== Zinc finger protein 263 (Znf263) in Mus musculus ==

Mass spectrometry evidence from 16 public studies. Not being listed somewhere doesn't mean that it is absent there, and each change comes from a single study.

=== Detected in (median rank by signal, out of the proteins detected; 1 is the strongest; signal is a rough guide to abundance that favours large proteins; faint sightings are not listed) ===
- pluripotent stem cells; no. 3900 of 7000 (1 study)
- spinal cord macrophages; no. 4300 of 8400 (1 study)
- B cells; no. 4200 of 7500 (1 study)
- CD4+ T cells; no. 4100 of 7100 (1 study)
- microglia; no. 4200 of 7400 (3 studies, 4200 to 4900)
- blood progenitor cells; no. 5600 of 8300 (1 study)
- hepatoma cells; no. 6000 of 8600 (1 study)

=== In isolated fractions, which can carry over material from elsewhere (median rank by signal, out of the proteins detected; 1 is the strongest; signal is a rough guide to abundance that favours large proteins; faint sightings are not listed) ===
- pluripotent stem cells, chromatin; no. 1200 of 5600 (1 study)

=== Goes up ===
- primary CD4+ T cells from mice transduced with an empty vector | CD3/CD28 activation for 48 h vs non-stimulated, empty vector | 1.8-fold (n=4)
- in vitro-expanded IL-17-producing γδ T cells from mouse lymph nodes | IL-1β and IL-23 (psoriatic) vs IL-7 alone (homeostatic) | 2.4-fold (n=12)

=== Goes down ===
- B cells purified from lymph nodes of adult C57BL/6 mice | anti-CD40 (40 h) vs naive | 1.8-fold (n=3)
- B cells purified from lymph nodes of adult C57BL/6 mice | anti-IgM (40 h) vs naive | 7.6-fold (n=3)
- B cells purified from lymph nodes of adult C57BL/6 mice | anti-IgM + anti-CD40 (40 h) vs naive | 4.9-fold (n=3)
- B cells purified from lymph nodes of adult C57BL/6 mice | anti-IgM + anti-CD40 + IL-4 (40 h) vs naive | 2.2-fold (n=3)
- B cells purified from lymph nodes of adult C57BL/6 mice | anti-IgM + IL-4 (40 h) vs naive | 1.8-fold (n=3)
- mouse embryonic stem cells (E14TG2a) differentiated towards epiblast-like cells | 48 h of epiblast-like cell induction vs untreated | quantified only in 0 min (n=4)
- mouse embryonic stem cells (E14TG2a) differentiated towards epiblast-like cells | 72 h of epiblast-like cell induction vs untreated | quantified only in 0 min (n=4)

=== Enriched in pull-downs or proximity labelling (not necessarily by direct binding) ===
- GFP-trap pull-downs from mouse embryonic stem cells carrying inducible TELS1-V5-GFP | TELS1-V5-GFP induced pull-down vs uninduced control pull-down | quantified only in TELS1 induced (n=2)

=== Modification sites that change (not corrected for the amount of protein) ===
- S180 phosphorylation (Q8CF60): mouse 3T3-L1 adipocytes differentiated in culture | dexamethasone vs untreated, both insulin-stimulated | 1.7-fold higher (n=4)
- S180 phosphorylation (Q8CF60): mouse 3T3-L1 adipocytes differentiated in culture | dexamethasone vs untreated, both unstimulated | 1.7-fold higher (n=4)
- S312 phosphorylation (Q8CF60): mouse Ba/F3 pro-B cells expressing JAK2 | JAK2 V617F vs wild-type JAK2, both untreated | 2.1-fold lower (n=4)
- S315 phosphorylation (Q8CF60): mouse 3T3-L1 adipocytes differentiated in culture | dexamethasone vs untreated, both unstimulated | 1.7-fold higher (n=4)
- S315 phosphorylation (Q8CF60): mouse Ba/F3 pro-B cells expressing JAK2 | JAK2 V617F vs wild-type JAK2, both untreated | 1.7-fold lower (n=4)
- S333 phosphorylation (Q8CF60): ULK1/ULK2 double knockout mouse embryonic fibroblasts | HBSS starvation (1 h) vs fed DMEM, in ULK1-re-expressing cells | 1.9-fold lower (n=5)